## SOGA1 – suppressor of glucose, autophagy associated 1 in Homo sapiens

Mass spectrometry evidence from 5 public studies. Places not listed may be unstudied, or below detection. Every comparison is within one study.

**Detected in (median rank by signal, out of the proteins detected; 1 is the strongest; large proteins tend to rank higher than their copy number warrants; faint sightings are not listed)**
  SCC61 cells  rank 2000 of 3300 (1 study)
  JSQ-3 cells  rank 2000 of 3300 (1 study)
  NALM-6 cells  rank 4300 of 8100 (1 study)

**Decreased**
  proliferative early-passage human IMR90 lung fibroblasts | Inflachromene (5 days) vs untreated | 2.2× (n=3)
  proliferative early-passage human IMR90 lung fibroblasts | DMAG-17 (3 days) vs untreated | 2.9× (n=3)
  human NCI-H1944 lung adenocarcinoma cells | IFN-γ (24 h) vs no IFN-γ, both with PTP4A1 siRNA | 1.4× (n=3)
  human NCI-H1944 lung adenocarcinoma cells | IFN-γ (48 h) vs no IFN-γ, both with PTP4A1 siRNA | 1.3× (n=3)
  pancreatic cells differentiated in vitro from human embryonic stem cell line HUES8 | day 59 duct-like organoids vs day 13 pancreatic progenitors | 1.6× (n=3)